RPL18AC (Large ribosomal subunit protein eL20x), Arabidopsis thaliana

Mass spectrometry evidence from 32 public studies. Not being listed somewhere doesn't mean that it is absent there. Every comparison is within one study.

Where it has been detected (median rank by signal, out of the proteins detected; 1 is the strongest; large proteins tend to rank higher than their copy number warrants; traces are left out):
- seed; #480 of 7800 (1 study)
- seedling (Arabidopsis thaliana with Actinacidiphila bryophytorum); #490 of 2400 (1 study)
- seedling (Arabidopsis thaliana with Actinacidiphila cocklensis); #560 of 2400 (1 study)
- mature pollen; #880 of 3700 (1 study)
- root; #1300 of 6600 (5 studies, 810 to 5100)
- cell suspension culture; #1200 of 4800 (1 study)
- whole plant; #1300 of 4600 (4 studies, 810 to 2200)
- embryo; #930 of 1900 (1 study)
- rosette; #1400 of 3800 (3 studies, 550 to 1700)
- shoot; #1600 of 4400 (3 studies, 1200 to 1800)
- seedling; #2200 of 5700 (6 studies, 510 to 2900)
- leaf; #1700 of 2700 (2 studies, 1200 to 2200)
- cultured cells; #2400 of 5100 (2 studies)

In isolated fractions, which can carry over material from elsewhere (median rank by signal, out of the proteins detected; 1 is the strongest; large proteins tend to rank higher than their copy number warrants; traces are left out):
- seed, monosomes; #310 of 6300 (1 study)
- seed, polysomes; #340 of 5300 (1 study)
- cell suspension culture, soluble fraction; #1500 of 6000 (1 study)

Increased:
- Arabidopsis thaliana suspension cell cultures | phosphate vs phosphate-starved | 2.2-fold (n=4)
- Arabidopsis thaliana suspension cell cultures | phosphite vs phosphate-starved | 2-fold (n=4)
- leaves of 5-week-old Arabidopsis thaliana Col-0 plants | 8 h high light vs normal light | 2.5-fold (n=4)
- whole seedlings of Arabidopsis thaliana Col-0 grown 3 days in the dark | 96 h white light vs 0 h (etiolated) | 1.9-fold (n=3)

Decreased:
- roots of 15-day-old Arabidopsis thaliana seedlings | ctu2 mutant vs wild type | 1.5-fold (n=6)
- Arabidopsis thaliana Col-0 plants | nitrogen starvation vs control with nitrogen | 1.8-fold (n=4)
- Arabidopsis thaliana plants | nitrogen starvation vs control with nitrogen, in atg5 knockout | 1.9-fold (n=4)
- Arabidopsis thaliana plants | nitrogen starvation vs control with nitrogen, in atg7 knockout | 2.2-fold (n=4)
- Arabidopsis thaliana plants | nitrogen starvation vs control with nitrogen, in atg8 nine-gene mutant | 1.9-fold (n=4)

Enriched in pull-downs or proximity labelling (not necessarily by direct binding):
- anti-GFP pull-downs from nuclear extracts of induced inflorescences of Arabidopsis thaliana pSPL:SPL-GFP pAP1:AP1-GR ap1 cal plants at 9 days after induction vs nuclear extracts of induced inflorescences of Arabidopsis thaliana pSPL:SPL-GFP pAP1:AP1-GR ap1 cal plants at 9 days after induction | SPL-GFP anti-GFP pull-down vs input | 3.8-fold (n=4)
- immunoprecipitates from mitochondria-enriched fractions of Arabidopsis thaliana seedlings | RPL18 pull-down vs Col-0 control | quantified only in RPL18 IP (n=2)
- streptavidin pull-downs of biotinylated proteins from Arabidopsis thaliana seedlings expressing TurboID | ERC1-TurboID pull-down vs TurboID alone | 2.1-fold (n=3)